# Drs Drosomycin, Drosophila melanogaster [P41964]

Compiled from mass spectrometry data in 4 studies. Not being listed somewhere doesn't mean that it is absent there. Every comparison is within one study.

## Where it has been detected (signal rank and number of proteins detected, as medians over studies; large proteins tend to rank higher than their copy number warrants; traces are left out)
- female reproductive tract [no. 220 of 1700 (1 study)]
- head [no. 2300 of 4600 (2 studies, 1100 to 3500)]

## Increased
- P. entomophila infection (16 h) vs uninfected, in dissected guts of adult female Drosophila melanogaster: 2.4-fold (n=5)